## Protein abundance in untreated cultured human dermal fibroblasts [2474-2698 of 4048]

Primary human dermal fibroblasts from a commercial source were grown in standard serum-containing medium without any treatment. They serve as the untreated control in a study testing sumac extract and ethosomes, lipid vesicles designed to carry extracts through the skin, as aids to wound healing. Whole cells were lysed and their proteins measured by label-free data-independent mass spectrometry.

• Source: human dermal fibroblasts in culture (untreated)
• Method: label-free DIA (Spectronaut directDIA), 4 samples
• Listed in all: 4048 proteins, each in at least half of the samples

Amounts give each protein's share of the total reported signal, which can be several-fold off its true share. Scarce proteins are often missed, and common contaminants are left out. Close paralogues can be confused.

| gene | accession | protein | amount (ppm) |
| --- | --- | --- | --- |
| PDZRN3 | Q9UPQ7 | E3 ubiquitin-protein ligase PDZRN3 | 30 |
| NHLRC2 | Q8NBF2 | NHL repeat-containing protein 2 | 30 |
| LRCH3 | Q96II8 | DISP complex protein LRCH3 | 30 |
| POLR1D | P0DPB6 | DNA-directed RNA polymerases I and III subunit RPAC2 | 30 |
| TIMM50 | Q3ZCQ8 | Mitochondrial import inner membrane translocase subunit TIM50 | 30 |
| NAT10 | Q9H0A0 | RNA cytidine acetyltransferase | 30 |
| AP2A2 | O94973 | AP-2 complex subunit alpha-2 | 30 |
| BLTP3B | A0JNW5 | Bridge-like lipid transfer protein family member 3B | 30 |
| IRF2BPL | Q9H1B7 | Probable E3 ubiquitin-protein ligase IRF2BPL | 30 |
| MTA2 | O94776 | Metastasis-associated protein MTA2 | 30 |
| COMMD6 | Q7Z4G1 | COMM domain-containing protein 6 | 30 |
| TRA2B | P62995 | Transformer-2 protein homolog beta | 30 |
| PDCD10 | Q9BUL8 | Programmed cell death protein 10 | 30 |
| PTPRS | Q13332 | Receptor-type tyrosine-protein phosphatase S | 30 |
| ARMCX2 | Q7L311 | Armadillo repeat-containing X-linked protein 2 | 30 |
| NUP42 | O15504 | Nucleoporin NUP42 | 30 |
| CHMP4A | Q9BY43 | Charged multivesicular body protein 4a | 30 |
| MYBBP1A | Q9BQG0 | Myb-binding protein 1A | 30 |
| RETSAT | Q6NUM9 | All-trans-retinol 13,14-reductase | 30 |
| ZRANB2 | O95218 | Zinc finger Ran-binding domain-containing protein 2 | 30 |
| PDHA1 | P08559 | Pyruvate dehydrogenase E1 component subunit alpha, somatic form, mitochondrial | 30 |
| GOLPH3 | Q9H4A6 | Golgi phosphoprotein 3 | 30 |
| TPX2 | Q9ULW0 | Targeting protein for Xklp2 | 30 |
| MRPL23 | Q16540 | Large ribosomal subunit protein uL23m | 30 |
| DPY30 | Q9C005 | Protein dpy-30 homolog | 30 |
| GLMP | Q8WWB7 | Glycosylated lysosomal membrane protein | 30 |
| NELFA | Q9H3P2 | Negative elongation factor A | 30 |
| BCAS2 | O75934 | Pre-mRNA-splicing factor SPF27 | 30 |
| SPEN | Q96T58 | Msx2-interacting protein | 30 |
| DNAJB12 | Q9NXW2 | DnaJ homolog subfamily B member 12 | 30 |
| VIPAS39 | Q9H9C1 | Spermatogenesis-defective protein 39 homolog | 30 |
| EXOC3 | O60645 | Exocyst complex component 3 | 29 |
| MRC2 | Q9UBG0 | C-type mannose receptor 2 | 29 |
| SRSF10 | O75494 | Serine/arginine-rich splicing factor 10 | 29 |
| MFAP1 | P55081 | Microfibrillar-associated protein 1 | 29 |
| NDUFS5 | O43920 | NADH dehydrogenase [ubiquinone] iron-sulfur protein 5 | 29 |
| COMMD3 | Q9UBI1 | COMM domain-containing protein 3 | 29 |
| NCOA5 | Q9HCD5 | Nuclear receptor coactivator 5 | 29 |
| PDXK | O00764 | Pyridoxal kinase | 29 |
| PPM1F | P49593 | Protein phosphatase 1F | 29 |
| TRAFD1 | O14545 | TRAF-type zinc finger domain-containing protein 1 | 29 |
| RWDD4 | Q6NW29 | RWD domain-containing protein 4 | 29 |
| PLD3 | Q8IV08 | 5'-3' exonuclease PLD3 | 29 |
| HNRNPH2 | P55795 | Heterogeneous nuclear ribonucleoprotein H2 | 29 |
| SELENOF | O60613 | Selenoprotein F | 29 |
| TANC2 | Q9HCD6 | Protein TANC2 | 29 |
| JUNB | P17275 | Transcription factor JunB | 29 |
| SUMF1 | Q8NBK3 | Formylglycine-generating enzyme | 29 |
| GRIPAP1 | A0A087WXA6 | GRIP1 associated protein 1 | 29 |
| ARMC10 | Q8N2F6 | Armadillo repeat-containing protein 10 | 29 |
| EMC7 | Q9NPA0 | Endoplasmic reticulum membrane protein complex subunit 7 | 29 |
| PPP1R13L | Q8WUF5 | RelA-associated inhibitor | 29 |
| ACSL4 | O60488 | Long-chain-fatty-acid--CoA ligase 4 | 29 |
| MSRA | Q9UJ68 | Mitochondrial peptide methionine sulfoxide reductase | 29 |
| BUB3 | O43684 | Mitotic checkpoint protein BUB3 | 29 |
| NLN | Q9BYT8 | Neurolysin, mitochondrial | 29 |
| RAB4A | A0A087WYT5 | RAB4A, member RAS oncogene family | 29 |
| AASDHPPT | Q9NRN7 | L-aminoadipate-semialdehyde dehydrogenase-phosphopantetheinyl transferase | 29 |
| DOCK10 | Q96BY6 | Dedicator of cytokinesis protein 10 | 29 |
| MAD1L1 | Q9Y6D9 | Mitotic spindle assembly checkpoint protein MAD1 | 29 |
| MT-CO2 | P00403 | Cytochrome c oxidase subunit 2 | 29 |
| MOB2 | Q70IA6 | MOB kinase activator 2 | 29 |
| GALNT5 | Q7Z7M9 | Polypeptide N-acetylgalactosaminyltransferase 5 | 29 |
| TMEM106B | Q9NUM4 | Transmembrane protein 106B | 29 |
| DPM1 | O60762 | Dolichol-phosphate mannosyltransferase subunit 1 | 29 |
| STRN4 | Q9NRL3 | Striatin-4 | 29 |
| PMPCA | Q10713 | Mitochondrial-processing peptidase subunit alpha | 29 |
| DNM1 | Q05193 | Dynamin-1 | 29 |
| GREM1 | O60565 | Gremlin-1 | 29 |
| UBA3 | Q8TBC4 | NEDD8-activating enzyme E1 catalytic subunit | 29 |
| SAP30BP | Q9UHR5 | SAP30-binding protein | 29 |
| TAB2 | Q9NYJ8 | TGF-beta-activated kinase 1 and MAP3K7-binding protein 2 | 29 |
| MTCL2 | O94964 | Microtubule cross-linking factor 2 | 29 |
| NCSTN | Q92542 | Nicastrin | 29 |
| CCDC88A | Q3V6T2 | Girdin | 29 |
| RSL24D1 | Q9UHA3 | Probable ribosome biogenesis protein RLP24 | 29 |
| SLC7A1 | P30825 | High affinity cationic amino acid transporter 1 | 29 |
| TP53I11 | E9PIK4 | Tumor protein p53-inducible protein 11 | 29 |
| TMEM30A | Q9NV96 | Cell cycle control protein 50A | 29 |
| RABGEF1 | Q9UJ41 | Rab5 GDP/GTP exchange factor | 29 |
| METTL26 | Q96S19 | Methyltransferase-like 26 | 29 |
| ATP6V1H | Q9UI12 | V-type proton ATPase subunit H | 29 |
| NCLN | Q969V3 | BOS complex subunit NCLN | 29 |
| PPP4R2 | Q9NY27 | Serine/threonine-protein phosphatase 4 regulatory subunit 2 | 29 |
| UQCRQ | O14949 | Cytochrome b-c1 complex subunit 8 | 29 |
| NDUFS3 | O75489 | NADH dehydrogenase [ubiquinone] iron-sulfur protein 3, mitochondrial | 29 |
| SH3PXD2A | Q5TCZ1 | SH3 and PX domain-containing protein 2A | 29 |
| SH3D19 | Q5HYK7 | SH3 domain-containing protein 19 | 28 |
| ERBIN | Q96RT1 | Erbin | 28 |
| SHOC2 | Q9UQ13 | Leucine-rich repeat protein SHOC-2 | 28 |
| NUP133 | Q8WUM0 | Nuclear pore complex protein Nup133 | 28 |
| SYMPK | Q92797 | Symplekin | 28 |
| MAML2 | Q8IZL2 | Mastermind-like protein 2 | 28 |
| LRRC57 | Q8N9N7 | Leucine-rich repeat-containing protein 57 | 28 |
| RBM12B | Q8IXT5 | RNA-binding protein 12B | 28 |
| RETREG2 | Q8NC44 | Reticulophagy regulator 2 | 28 |
| RNF13 | O43567 | E3 ubiquitin-protein ligase RNF13 | 28 |
| TXNRD2 | Q9NNW7 | Thioredoxin reductase 2, mitochondrial | 28 |
| COBLL1 | Q53SF7 | Cordon-bleu protein-like 1 | 28 |
| LEMD3 | Q9Y2U8 | Inner nuclear membrane protein Man1 | 28 |
| ZDHHC5 | Q9C0B5 | Palmitoyltransferase ZDHHC5 | 28 |
| TMED2 | Q15363 | Transmembrane emp24 domain-containing protein 2 | 28 |
| PRP4K | Q13523 | Serine/threonine-protein kinase PRP4 homolog | 28 |
| CDK11B | P21127 | Cyclin-dependent kinase 11B | 28 |
| DNAJC2 | Q99543 | DnaJ homolog subfamily C member 2 | 28 |
| EIF3B | P55884 | Eukaryotic translation initiation factor 3 subunit B | 28 |
| SUCLA2 | Q9P2R7 | Succinate--CoA ligase [ADP-forming] subunit beta, mitochondrial | 28 |
| YTHDF1 | Q9BYJ9 | YTH domain-containing family protein 1 | 28 |
| STXBP3 | O00186 | Syntaxin-binding protein 3 | 28 |
| SUMO2 | P61956 | Small ubiquitin-related modifier 2 | 28 |
| POLD3 | Q15054 | DNA polymerase delta subunit 3 | 28 |
| LACTB2 | Q53H82 | Endoribonuclease LACTB2 | 28 |
| RRP12 | Q5JTH9 | RRP12-like protein | 28 |
| GSTM2 | P28161 | Glutathione S-transferase Mu 2 | 28 |
| CISD2 | Q8N5K1 | CDGSH iron-sulfur domain-containing protein 2 | 28 |
| PITPNA | Q00169 | Phosphatidylinositol transfer protein alpha isoform | 28 |
| LOX | P28300 | Protein-lysine 6-oxidase | 28 |
| GALNS | P34059 | N-acetylgalactosamine-6-sulfatase | 28 |
| NFASC | O94856 | Neurofascin | 28 |
| PURB | Q96QR8 | Transcriptional regulator protein Pur-beta | 28 |
| TMEM192 | Q8IY95 | Transmembrane protein 192 | 28 |
| EIF4EBP2 | Q13542 | Eukaryotic translation initiation factor 4E-binding protein 2 | 28 |
| SEL1L | Q9UBV2 | Protein sel-1 homolog 1 | 28 |
| PRMT5 | O14744 | Protein arginine N-methyltransferase 5 | 28 |
| SHARPIN | Q9H0F6 | Sharpin | 28 |
| CPD | O75976 | Carboxypeptidase D | 28 |
| DCAF8 | Q5TAQ9 | DDB1- and CUL4-associated factor 8 | 28 |
| TMA7 | Q9Y2S6 | Translation machinery-associated protein 7 | 28 |
| ATXN3 | P54252 | Ataxin-3 | 28 |
| MYH11 | P35749 | Myosin-11 | 28 |
| SRGAP1 | Q7Z6B7 | SLIT-ROBO Rho GTPase-activating protein 1 | 28 |
| GPKOW | Q92917 | G-patch domain and KOW motifs-containing protein | 28 |
| STRN3 | Q13033 | Striatin-3 | 28 |
| GOSR1 | O95249 | Golgi SNAP receptor complex member 1 | 28 |
| ATP6AP1 | Q15904 | V-type proton ATPase subunit S1 | 28 |
| STX4 | Q12846 | Syntaxin-4 | 28 |
| SNRNP200 | O75643 | U5 small nuclear ribonucleoprotein 200 kDa helicase | 28 |
| TARDBP | Q13148 | TAR DNA-binding protein 43 | 28 |
| TBL2 | Q9Y4P3 | Transducin beta-like protein 2 | 28 |
| KXD1 | Q9BQD3 | KxDL motif-containing protein 1 | 28 |
| STXBP1 | P61764 | Syntaxin-binding protein 1 | 28 |
| BMS1 | Q14692 | Ribosome biogenesis protein BMS1 homolog | 28 |
| PURA | Q00577 | Transcriptional activator protein Pur-alpha | 28 |
| LSS | P48449 | Lanosterol synthase | 28 |
| POP7 | O75817 | Ribonuclease P protein subunit p20 | 28 |
| PKN2 | Q16513 | Serine/threonine-protein kinase N2 | 28 |
| ARHGEF18 | Q6ZSZ5 | Rho guanine nucleotide exchange factor 18 | 27 |
| PKIG | Q9Y2B9 | cAMP-dependent protein kinase inhibitor gamma | 27 |
| PPIG | Q13427 | Peptidyl-prolyl cis-trans isomerase G | 27 |
| DFFA | O00273 | DNA fragmentation factor subunit alpha | 27 |
| ILKAP | Q9H0C8 | Integrin-linked kinase-associated serine/threonine phosphatase 2C | 27 |
| MRPL55 | Q7Z7F7 | Large ribosomal subunit protein mL55 | 27 |
| ACY1 | Q03154 | Aminoacylase-1 | 27 |
| RIPK2 | O43353 | Receptor-interacting serine/threonine-protein kinase 2 | 27 |
| POLR2E | P19388 | DNA-directed RNA polymerases I, II, and III subunit RPABC1 | 27 |
| ZEB1 | P37275 | Zinc finger E-box-binding homeobox 1 | 27 |
| SMARCA5 | O60264 | SWI/SNF-related matrix-associated actin-dependent regulator of chromatin subfamily A member 5 | 27 |
| CDC42EP2 | O14613 | Cdc42 effector protein 2 | 27 |
| STAT2 | P52630 | Signal transducer and activator of transcription 2 | 27 |
| BNIP1 | Q12981 | Vesicle transport protein SEC20 | 27 |
| THOC3 | Q96J01 | THO complex subunit 3 | 27 |
| SLC16A7 | O60669 | Monocarboxylate transporter 2 | 27 |
| HECTD1 | Q9ULT8 | E3 ubiquitin-protein ligase HECTD1 | 27 |
| MAPRE2 | Q15555 | Microtubule-associated protein RP/EB family member 2 | 27 |
| NUP43 | Q8NFH3 | Nucleoporin Nup43 | 27 |
| CUL4B | Q13620 | Cullin-4B | 27 |
| SAR1A | Q9NR31 | Small COPII coat GTPase SAR1A | 27 |
| SAMM50 | Q9Y512 | Sorting and assembly machinery component 50 homolog | 27 |
| RECK | O95980 | Reversion-inducing cysteine-rich protein with Kazal motifs | 27 |
| MMUT | P22033 | Methylmalonyl-CoA mutase, mitochondrial | 27 |
| WWP2 | O00308 | NEDD4-like E3 ubiquitin-protein ligase WWP2 | 27 |
| SLC12A2 | P55011 | Solute carrier family 12 member 2 | 27 |
| OTUD6B | Q8N6M0 | Deubiquitinase OTUD6B | 27 |
| MRPL3 | P09001 | Large ribosomal subunit protein uL3m | 27 |
| SREK1 | Q8WXA9 | Splicing regulatory glutamine/lysine-rich protein 1 | 27 |
| PELP1 | Q8IZL8 | Proline-, glutamic acid- and leucine-rich protein 1 | 27 |
| RNF20 | Q5VTR2 | E3 ubiquitin-protein ligase BRE1A | 27 |
| CTSC | P53634 | Dipeptidyl peptidase 1 | 27 |
| ACYP2 | P14621 | Acylphosphatase-2 | 27 |
| COPS7A | Q9UBW8 | COP9 signalosome complex subunit 7a | 27 |
| ZNF185 | O15231 | Zinc finger protein 185 | 27 |
| UBL4A | P11441 | Ubiquitin-like protein 4A | 27 |
| BOP1 | Q14137 | Ribosome biogenesis protein BOP1 | 27 |
| MMP1 | P03956 | Interstitial collagenase | 27 |
| BLOC1S5 | Q8TDH9 | Biogenesis of lysosome-related organelles complex 1 subunit 5 | 27 |
| MICALL1 | Q8N3F8 | MICAL-like protein 1 | 27 |
| SLC1A4 | P43007 | Neutral amino acid transporter A | 27 |
| PI4K2A | Q9BTU6 | Phosphatidylinositol 4-kinase type 2-alpha | 27 |
| ARF5 | P84085 | ADP-ribosylation factor 5 | 27 |
| MRPL44 | Q9H9J2 | Large ribosomal subunit protein mL44 | 27 |
| EEF1E1 | O43324 | Eukaryotic translation elongation factor 1 epsilon-1 | 27 |
| NOP56 | O00567 | Nucleolar protein 56 | 27 |
| FKBP14 | Q9NWM8 | Peptidyl-prolyl cis-trans isomerase FKBP14 | 27 |
| PPCS | Q9HAB8 | Phosphopantothenate--cysteine ligase | 27 |
| ZZEF1 | O43149 | Zinc finger ZZ-type and EF-hand domain-containing protein 1 | 26 |
| WDR36 | Q8NI36 | WD repeat-containing protein 36 | 26 |
| POLR1C | O15160 | DNA-directed RNA polymerases I and III subunit RPAC1 | 26 |
| ECH1 | Q13011 | Delta(3,5)-Delta(2,4)-dienoyl-CoA isomerase, mitochondrial | 26 |
| EML3 | Q32P44 | Echinoderm microtubule-associated protein-like 3 | 26 |
| DNAJC19 | Q96DA6 | Mitochondrial import inner membrane translocase subunit TIM14 | 26 |
| SEMA7A | O75326 | Semaphorin-7A | 26 |
| RABGGTB | P53611 | Geranylgeranyl transferase type-2 subunit beta | 26 |
| ALPK2 | Q86TB3 | Alpha-protein kinase 2 | 26 |
| PIP4K2B | P78356 | Phosphatidylinositol 5-phosphate 4-kinase type-2 beta | 26 |
| PDCD4 | Q53EL6 | Programmed cell death protein 4 | 26 |
| RRS1 | Q15050 | Ribosome biogenesis regulatory protein homolog | 26 |
| CD99L2 | Q8TCZ2 | CD99 antigen-like protein 2 | 26 |
| MTMR6 | Q9Y217 | Phosphatidylinositol-3,5-bisphosphate 3-phosphatase MTMR6 | 26 |
| RGS10 | O43665 | Regulator of G-protein signaling 10 | 26 |
| PPP2R2A | P63151 | Serine/threonine-protein phosphatase 2A 55 kDa regulatory subunit B alpha isoform | 26 |
| MED9 | Q9NWA0 | Mediator of RNA polymerase II transcription subunit 9 | 26 |
| HSPG2 | P98160 | Basement membrane-specific heparan sulfate proteoglycan core protein | 26 |
| NUDT2 | P50583 | Bis(5'-nucleosyl)-tetraphosphatase [asymmetrical] | 26 |
| GNPNAT1 | Q96EK6 | Glucosamine 6-phosphate N-acetyltransferase | 26 |
| KATNAL1 | Q9BW62 | Katanin p60 ATPase-containing subunit A-like 1 | 26 |
| UBE2Z | Q9H832 | Ubiquitin-conjugating enzyme E2 Z | 26 |
| GNA13 | Q14344 | Guanine nucleotide-binding protein subunit alpha-13 | 26 |
| PIEZO1 | Q92508 | Piezo-type mechanosensitive ion channel component 1 | 26 |
| WDR70 | Q9NW82 | WD repeat-containing protein 70 | 26 |
| SRRM1 | A0A994J4Y3 | Serine/arginine repetitive matrix protein 1 | 26 |
| ZFP36L1 | Q07352 | mRNA decay activator protein ZFP36L1 | 26 |
| BOLA1 | Q9Y3E2 | BolA-like protein 1 | 26 |
| FNBP1 | Q96RU3 | Formin-binding protein 1 | 26 |
| HLA-C | P10321 | HLA class I histocompatibility antigen, C alpha chain | 26 |
| PPIL1 | Q9Y3C6 | Peptidyl-prolyl cis-trans isomerase-like 1 | 26 |